**C5 – Complement C5, Homo sapiens**

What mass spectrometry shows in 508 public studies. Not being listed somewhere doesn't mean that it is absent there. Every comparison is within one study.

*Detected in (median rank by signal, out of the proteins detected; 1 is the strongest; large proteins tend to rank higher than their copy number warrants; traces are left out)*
pleura | no. 47 of 5500 (1 study)
mural thrombus | no. 50 of 1700 (1 study)
exhaled breath condensate | no. 21 of 270 (1 study)
wound fluid | no. 39 of 750 (1 study)
aortic valve | no. 93 of 3800 (1 study)
exhaled breath condensate (Homo sapiens with Mycobacterium tuberculosis) | no. 24 of 240 (1 study)
synovial membrane | no. 150 of 7000 (1 study)
carotid atherosclerotic plaque | no. 110 of 3000 (2 studies, 61 to 150)
surgical drain fluid | no. 82 of 1700 (1 study)
cord blood plasma | no. 25 of 150 (1 study)
drain fluid | no. 100 of 1500 (1 study)
sonicate fluid | no. 130 of 1900 (2 studies, 68 to 180)
bile | no. 130 of 2000 (2 studies, 130 to 140)
trigeminal ganglion | no. 150 of 2300 (1 study)
infrarenal aorta | no. 170 of 2300 (1 study)
follicular fluid | no. 88 of 590 (2 studies, 63 to 110)
decidua | no. 160 of 1900 (1 study)
lymph node perfusate | no. 140 of 1500 (1 study)
synovial fluid | no. 68 of 310 (3 studies, 35 to 78)
carotid artery | no. 140 of 1200 (2 studies, 72 to 200)
articular cartilage | no. 240 of 3800 (2 studies, 190 to 290)
uterine fluid | no. 210 of 2400 (1 study)
kidney tubulointerstitium | no. 360 of 6800 (1 study)
blood serum | no. 79 of 310 (36 studies, middle half 61 to 91)
blood plasma | no. 80 of 320 (78 studies, middle half 62 to 98)
intervertebral disc (Homo sapiens with Mycobacterium tuberculosis) | no. 170 of 1400 (1 study)
lymph | no. 75 of 250 (1 study)
blood | no. 150 of 950 (3 studies, 65 to 790)
blood plasma (Homo sapiens with Severe acute respiratory syndrome coronavirus 2) | no. 87 of 290 (1 study)
intervertebral disc | no. 200 of 1400 (1 study)
meninges | no. 280 of 2800 (2 studies, 200 to 370)
cerebrospinal fluid | no. 150 of 720 (32 studies, middle half 120 to 240)
cerebrospinal fluid (Homo sapiens with Streptococcus pneumoniae) | no. 71 of 160 (1 study)
liver metastasis | no. 490 of 7000 (1 study)
mitral valve | no. 250 of 1900 (2 studies, 75 to 430)
thrombus | no. 250 of 1800 (2 studies, 240 to 250)
amniotic fluid | no. 250 of 1700 (2 studies, 210 to 280)
bronchoalveolar lavage fluid | no. 260 of 1800 (5 studies, 97 to 860)
glomerulus | no. 260 of 1800 (5 studies, 36 to 620)
nasal mucosa | no. 400 of 4000 (1 study)
gingival crevicular fluid (Homo sapiens with microbial community) | no. 320 of 2500 (1 study)
pancreatic tumor stroma | no. 280 of 1900 (1 study)
metastatic pancreatic ductal adenocarcinoma tumor | no. 550 of 7000 (1 study)
seroma fluid | no. 100 of 210 (1 study)
nasal secretions | no. 260 of 1400 (1 study)
aqueous humor | no. 190 of 740 (6 studies, 53 to 280)
exocrine pancreas parenchyma | no. 580 of 5900 (1 study)
abdominal aorta | no. 190 of 600 (1 study)
platelet-rich fibrin | no. 110 of 180 (1 study)
liver perfusate | no. 100 of 170 (1 study)
ovarian carcinoma | no. 540 of 4400 (1 study)
femoral artery | no. 500 of 3600 (1 study)
thoracic aorta | no. 720 of 6800 (1 study)
ovary | no. 410 of 2300 (1 study)
fibroblastic foci | no. 460 of 2700 (1 study)
right atrium | no. 700 of 5200 (2 studies, 530 to 870)
breast | no. 500 of 2600 (5 studies, 370 to 1200)
rectal cancer | no. 620 of 4000 (1 study)
vitreous humor | no. 240 of 600 (4 studies, 50 to 290)
liver spheroids | no. 760 of 5900 (1 study)
kidney perfusate | no. 180 of 310 (1 study)
gingival crevicular fluid | no. 310 of 880 (1 study)
sural nerve | no. 320 of 920 (1 study)
skull | no. 690 of 4200 (2 studies, 210 to 1200)
olfactory mucosa | no. 630 of 3300 (1 study)
thyroid gland | no. 710 of 4100 (2 studies, 93 to 1300)
kidney stone | no. 230 of 400 (1 study)
kidney tubules | no. 810 of 5000 (1 study)
pancreatic tumor | no. 600 of 2600 (3 studies, 480 to 810)
arterial media | no. 310 of 670 (1 study)
head and neck squamous cell carcinoma tumor | no. 1200 of 9200 (1 study)
glomeruli | no. 500 of 1600 (3 studies, 24 to 820)
bile duct | no. 870 of 4600 (1 study)
sputum | no. 400 of 960 (3 studies, 61 to 530)
heart left ventricle | no. 1100 of 6800 (2 studies, 760 to 1400)
left atrium | no. 960 of 5300 (1 study)
colon submucosa/wall | no. 730 of 3000 (1 study)
skull bone marrow | no. 890 of 4300 (1 study)
left atrial appendage | no. 640 of 2200 (1 study)
naive T cells | no. 1000 of 5400 (1 study)
visceral adipose tissue | no. 680 of 2400 (2 studies, 550 to 800)
blood platelets | no. 880 of 3700 (2 studies, 580 to 1200)
paraganglioma | no. 850 of 3500 (1 study)
kidney cortex | no. 990 of 4600 (2 studies, 680 to 1300)
skin | no. 850 of 3200 (12 studies, middle half 500 to 980)
left ventricle myocardium | no. 790 of 2700 (1 study)
cerebral thrombus | no. 360 of 530 (1 study)
saliva | no. 440 of 770 (1 study)
urinary bladder | no. 890 of 3100 (2 studies, 180 to 1600)
tear fluid | no. 890 of 3100 (4 studies, 270 to 1000)
kidney | no. 910 of 3200 (7 studies, 140 to 1200)
mammary gland | no. 500 of 950 (1 study)
lung | no. 910 of 3100 (7 studies, 130 to 1500)
adrenal gland | no. 1300 of 6300 (3 studies, 1100 to 2000)
ocular surface | no. 670 of 1600 (1 study)
vertebral bone marrow | no. 470 of 760 (1 study)
heart | no. 1100 of 4300 (2 studies, 730 to 1500)
tonsil | no. 800 of 2200 (1 study)
craniopharyngioma | no. 1000 of 3600 (1 study)
bronchoalveolar lavage fluid (Homo sapiens with Severe acute respiratory syndrome coronavirus 2) | no. 480 of 720 (1 study)
colon mucosa | no. 1100 of 3700 (4 studies, 1000 to 1500)
uterosacral ligament | no. 540 of 870 (1 study)
vertebra bone marrow | no. 1400 of 5400 (1 study)
ovarian tumor | no. 1600 of 7300 (3 studies, 640 to 1900)
temporal artery | no. 1200 of 4200 (1 study)
dermal interstitial fluid | no. 680 of 1300 (1 study)
melanoma | no. 1500 of 6100 (2 studies, 730 to 2300)
colon | no. 1300 of 4300 (6 studies, 47 to 1900)
lung tumor | no. 1300 of 4700 (5 studies, 300 to 3000)
lymph node | no. 900 of 2000 (1 study)
placenta | no. 890 of 2000 (2 studies, 820 to 960)
liver | no. 1400 of 4700 (20 studies, middle half 1000 to 1800)
tear fluid and conjunctival cells | no. 680 of 1100 (1 study)
myocardium | no. 1100 of 2800 (1 study)
occipital artery | no. 1300 of 4200 (1 study)
pelvis | no. 1600 of 5400 (1 study)
anus | no. 1100 of 2600 (1 study)
pancreatic stroma | no. 960 of 2000 (1 study)
thyroid | no. 950 of 1900 (3 studies, 490 to 1200)
glioblastoma | no. 1400 of 4300 (2 studies, 1300 to 1600)
oral squamous cell carcinoma tissue | no. 920 of 1700 (1 study)
tumor | no. 1800 of 6200 (1 study)
right atrial appendage | no. 1400 of 3900 (1 study)
metastatic tumor | no. 1100 of 2100 (1 study)
vertebra | no. 1800 of 5700 (1 study)
seminal vesicle | no. 1000 of 1800 (1 study)
muscle-tendon tissue | no. 1300 of 3000 (1 study)
right ventricle myocardium | no. 1300 of 2600 (1 study)
urine | no. 1200 of 2100 (6 studies, 270 to 1600)
left ventricle | no. 1800 of 5000 (5 studies, 900 to 2900)
hepatocytes | no. 1700 of 4100 (5 studies, 800 to 2200)
subcutaneous adipose tissue | no. 1700 of 3900 (3 studies, 790 to 1800)
skeletal muscle | no. 1600 of 3600 (6 studies, 440 to 2100)
oral squamous cell carcinoma | no. 1800 of 4600 (1 study)
pancreatic tumor epithelium | no. 1500 of 3200 (1 study)
esophagus | no. 2000 of 5800 (3 studies, 1600 to 2200)
small airway | no. 1400 of 2600 (1 study)
prostate | no. 1400 of 2500 (2 studies, 1100 to 1700)
pelvis bone marrow | no. 2100 of 5500 (1 study)
breast tumor | no. 1700 of 3500 (4 studies, 1100 to 2300)
hepatocyte spheroids | no. 1600 of 3200 (3 studies, 1300 to 1900)
appendix | no. 1300 of 2000 (1 study)
colorectal tumor | no. 1900 of 4000 (5 studies, 1100 to 3000)
epithelium overlying fibroblastic foci | no. 1500 of 2500 (1 study)
interventricular septum | no. 2200 of 5400 (1 study)
esophageal epithelium | no. 1500 of 2500 (1 study)
tumor interstitial fluid | no. 1400 of 2200 (1 study)
CD4+CCR6+ T cells | no. 2200 of 5000 (1 study)
white matter | no. 2700 of 6900 (1 study)
prostate tumor orthograft (Homo sapiens with Mus musculus) | no. 1700 of 3000 (1 study)
anterior lens capsule | no. 2400 of 5500 (1 study)
ileum | no. 2100 of 3500 (1 study)
soleus muscle | no. 2200 of 3600 (1 study)
pancreas | no. 3000 of 6400 (3 studies, 2500 to 3000)
exocrine pancreas | no. 3100 of 6700 (1 study)
medulloblastoma | no. 3300 of 7700 (2 studies, 3200 to 3500)
medulloblastoma tumor | no. 3600 of 8300 (1 study)
high-grade glioma | no. 2700 of 4600 (1 study)
pancreatic islets | no. 2900 of 5200 (2 studies, 1300 to 4500)
brain | no. 3000 of 5700 (2 studies, 2700 to 3400)
frontal cortex | no. 3200 of 5500 (2 studies, 2700 to 3700)
Burkitt lymphoma tumor | no. 3200 of 4900 (1 study)
primary hepatocytes | no. 3400 of 5400 (2 studies, 3200 to 3500)
cerebral cortex | no. 3700 of 5500 (2 studies, 3500 to 3900)
peripheral blood mononuclear cells | no. 4300 of 6500 (2 studies, 4000 to 4600)
prefrontal cortex | no. 5600 of 8500 (1 study)

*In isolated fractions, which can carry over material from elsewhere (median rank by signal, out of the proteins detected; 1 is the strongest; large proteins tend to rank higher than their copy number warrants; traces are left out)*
hemodialysis filter membrane eluate, eluate | no. 30 of 1000 (1 study)
blood plasma, depleted of abundant proteins (Homo sapiens with Salmonella enterica) | no. 18 of 350 (1 study)
blood, depleted of abundant proteins | no. 26 of 710 (1 study)
blood serum, pH 7 detergent phase fraction | no. 13 of 170 (1 study)
pericardial fluid, depleted of abundant proteins | no. 20 of 380 (1 study)
leukocyte- and platelet-rich fibrin, culture medium | no. 38 of 900 (1 study)
blood plasma, extracellular vesicles (Homo sapiens with Leishmania infantum) | no. 24 of 300 (1 study)
blood serum, pH 3 detergent phase fraction | no. 17 of 140 (1 study)
cerebrospinal fluid, extracellular vesicles | no. 42 of 680 (2 studies, 14 to 69)
aortic valve, extracellular vesicles | no. 49 of 900 (1 study)
aortic valve, core matrisome extract | no. 45 of 740 (1 study)
blood plasma, depleted of abundant proteins | no. 38 of 510 (37 studies, middle half 31 to 52)
kidney machine perfusate, depleted of abundant proteins | no. 46 of 600 (1 study)
glomerulus, extracellular matrix-enriched fraction | no. 62 of 1100 (1 study)
blood serum, pH 11 detergent phase fraction | no. 24 of 160 (1 study)
blood serum, depleted of abundant proteins | no. 41 of 430 (20 studies, middle half 29 to 54)
carotid atherosclerotic plaque, extracellular vesicles | no. 66 of 980 (2 studies, 19 to 110)
blood plasma, extracellular vesicles (Mus musculus with Homo sapiens with Plasmodium vivax) | no. 36 of 250 (1 study)
cerebrospinal fluid, depleted of abundant proteins | no. 68 of 750 (3 studies, 58 to 200)
synovial fluid, depleted of abundant proteins | no. 47 of 350 (1 study)
blood serum, extracellular vesicles | no. 67 of 580 (2 studies)
kidney tubulointerstitium, extracellular matrix-enriched fraction | no. 110 of 1500 (1 study)
amniotic fluid, depleted of abundant proteins (Homo sapiens with Human cytomegalovirus) | no. 88 of 960 (1 study)
blood serum, extracellular vesicles (Homo sapiens with Mycobacterium tuberculosis) | no. 62 of 390 (1 study)
ascites, depleted of abundant proteins | no. 65 of 420 (1 study)
wound fluid, peptide fraction (<30 kDa filtrate) | no. 100 of 840 (1 study)
vitreous humor, depleted of abundant proteins | no. 55 of 210 (1 study)
blood plasma, extracellular vesicles | no. 110 of 810 (11 studies, middle half 65 to 150)
platelets, secretome | no. 180 of 1900 (1 study)
salivary pellicle, 3-min pellicle | no. 92 of 440 (1 study)
breast adipose tissue, extracellular vesicles | no. 220 of 2300 (1 study)
atherosclerotic plaque, culture medium | no. 100 of 470 (1 study)
amniotic fluid, extracellular vesicles | no. 280 of 3400 (3 studies, 62 to 440)
bronchoalveolar lavage fluid, depleted of abundant proteins | no. 170 of 1200 (2 studies, 140 to 200)
ascites, soluble fraction | no. 98 of 380 (1 study)
ascites, extracellular vesicles | no. 200 of 1600 (2 studies, 100 to 300)
HepG2 cells, culture medium | no. 180 of 1100 (1 study)
cerebrospinal fluid, bead-enriched fraction | no. 170 of 880 (1 study)
blood plasma, perchloric acid-soluble fraction | no. 180 of 660 (1 study)
skin, cellular extract | no. 270 of 1500 (1 study)
metastatic melanoma tissue, extracellular vesicles | no. 610 of 6000 (1 study)
aorta, heparin cation exchange peak | no. 360 of 1900 (1 study)
aorta, anion exchange late peak | no. 290 of 1200 (1 study)
aorta, whole extract | no. 340 of 1200 (1 study)
urine, extracellular vesicles | no. 400 of 1700 (2 studies, 72 to 720)
liver, microsomes | no. 790 of 3800 (1 study)

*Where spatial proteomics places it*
cytosol, including cytoskeleton (UniProt gives secreted and target cell membrane) | U251 cells
cytosol (UniProt gives secreted and target cell membrane) | HEK293 cells

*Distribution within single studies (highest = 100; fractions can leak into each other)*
hepatocytes 100, Kupffer cells 5, hepatic stellate cells 1
fractions of blood plasma: depleted of abundant proteins 100, whole 42, extracellular vesicles 36
fractions of aorta: anion exchange late peak 100, whole extract 97, anion exchange early peak 47

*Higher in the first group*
extracellular vesicles isolated from human blood plasma; severe vs mild COVID-19: 2.3-fold (n=8)
low molecular weight protein fraction of human serum; gastric carcinoma after surgery vs healthy controls: 1.8-fold (n=13)
cerebrospinal fluid from human patients; subarachnoid hemorrhage vs control: 3-fold (n=4)
purified Chlamydia trachomatis L2 elementary bodies after incubation with human serum; normal human serum vs heat-inactivated human serum: quantified only in normal serum (n=3)
laser-microdissected glomeruli from formalin-fixed kidney biopsies of people; dense deposit disease vs C3 glomerulonephritis: 2.9-fold (n=12)
liver tissue of hepatocellular carcinoma patients; hepatocellular carcinoma tumor vs matched adjacent non-tumor tissue: 1.9-fold (n=8)
formalin-fixed paraffin-embedded pancreas tissue from people; pancreatoblastoma vs normal: 1.7-fold (n=9)
formalin-fixed paraffin-embedded pancreas tissue from people; pancreatic ductal adenocarcinoma vs normal: 3.2-fold (n=9)
laser-microdissected cells from formalin-fixed prostate tissue of a patient with signet ring cell carcinoma; signet ring carcinoma cells vs non-cancerous epithelial cells: 4.2-fold (n=3)
full-thickness skin biopsies from leg wounds of healthy older adults; 2 days after wounding vs 1 day after wounding: 1.5-fold (n=14)
full-thickness skin biopsies from leg wounds of healthy older adults; 7 days after wounding vs 1 day after wounding: 1.7-fold (n=14)
urine of adult people; CKD stage 3 vs healthy controls: 11-fold (n=6)
urine of adult people; CKD stage 5 vs healthy controls: 200-fold (n=6)
urine of adult people; CKD stage 5 vs CKD stage 1: 50-fold (n=9)
urine of people in living kidney transplantation; recipients 4 weeks after transplantation vs donors before transplantation: 6.4-fold (n=23)
tissue-engineered human veins; reconditioning with whole blood vs decellularized: 3.8-fold (n=15)
visceral abdominal adipose tissue of adults; severe obesity vs non-obese controls: 1.9-fold (n=16)
vitreous humor of patients undergoing vitrectomy, depleted of abundant proteins; proliferative diabetic retinopathy vs idiopathic epiretinal membrane: 1.7-fold (n=4)
vitreous humor of patients undergoing vitrectomy, depleted of abundant proteins; proliferative diabetic retinopathy vs age-related macular degeneration: 1.6-fold (n=3)

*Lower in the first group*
adrenal gland tissue from children; adrenocortical tumour vs normal adrenal tissue: 2.4-fold (n=32)
surgically resected breast tissue from patients with triple-negative breast cancer; triple-negative breast tumor vs matched adjacent non-tumor tissue: 3-fold (n=9)
human carotid artery tissue; complicated lesion vs atheromatous plaque: 14-fold (n=5)
microdissected parenchymal regions of pancreas from pancreatic ductal adenocarcinoma patients; neoplastic parenchyma vs histologically healthy acinar parenchyma: 1.6-fold (n=9)

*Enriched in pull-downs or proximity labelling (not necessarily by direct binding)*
pooled human plasma affinity-enriched on Strep-Tactin resin with a tagged bait; streptolysin O pull-down vs C5a peptidase pull-down: 2-fold (n=3, technical repeats)
pooled human plasma affinity-enriched on Strep-Tactin resin with a tagged bait; streptolysin O pull-down vs GFP pull-down, 50% plasma: quantified only in SLO 50% (n=3, technical repeats)
pooled human plasma affinity-enriched on Strep-Tactin resin with a tagged bait; streptolysin O pull-down vs C5a peptidase pull-down, undiluted plasma: quantified only in SLO 100% (n=3, technical repeats)
Strep-Tactin pull-downs from pooled human blood plasma; streptolysin O pull-down vs GFP alone, undiluted plasma: 32-fold (n=3, technical repeats)
Strep-Tactin pull-downs from pooled human blood plasma; C5a peptidase pull-down vs GFP alone, undiluted plasma: 3.6-fold (n=3, technical repeats)
Strep-Tactin pull-downs from pooled human blood plasma; streptolysin O pull-down vs GFP alone, plasma diluted to 50%: quantified only in SLO 50% (n=3, technical repeats)

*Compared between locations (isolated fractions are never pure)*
guanidine-HCl extracts of thoracic aortic aneurysm tissue from patients; anion exchange early peak vs protein extract: 2.1-fold lower (n=3)
guanidine-HCl extracts of thoracic aortic aneurysm tissue from patients; anion exchange late peak vs early peak: 2.3-fold higher (n=3)
Homo sapiens ascites; EV-rich SEC fraction vs bulk protein SEC fraction: 6.7-fold lower (n=12)
archival FFPE triple-negative breast cancer tissue, laser-microdissected cellular neighborhoods; immune-enriched vs tumor-enriched cellular neighborhood: 3.6-fold higher (n=4)
Homo sapiens cerebrospinal fluid; extracellular vesicles vs input CSF: 6.2-fold higher (n=2, technical repeats)
Homo sapiens extracellular vesicles; cerebrospinal fluid vs blood plasma, medulloblastoma patients: 2.1-fold lower (n=3)
laser-capture microdissected formalin-fixed lung tissue from humans; fibroblastic foci vs IPF alveoli: 8.8-fold higher (n=12)
Homo sapiens; hepatic stellate cells vs hepatocytes: 130-fold lower (n=3)
Homo sapiens; liver sinusoidal endothelial cells vs hepatocytes: quantified only in Hepatocytes (n=3)
laser-microdissected formalin-fixed paraffin-embedded lung sections from people with idiopathic pulmonary fibrosis; blood vessels vs alveoli: 2.5-fold higher (n=3)
Homo sapiens; islets vs exocrine tissue, non-pregnant: 1.8-fold lower (n=6)
Homo sapiens; stroma vs tumor epithelium: 13-fold higher (n=15)
Homo sapiens; red blood cells vs dermal interstitial fluid: 100-fold lower (n=5)
Homo sapiens; skull vs vertebra: 1.6-fold higher (n=15)
Homo sapiens; subacromial bursa vs supraspinatus tendon: 2.9-fold lower (n=7)
Homo sapiens; synovial fluid vs blood plasma: 1.6-fold lower (n=9)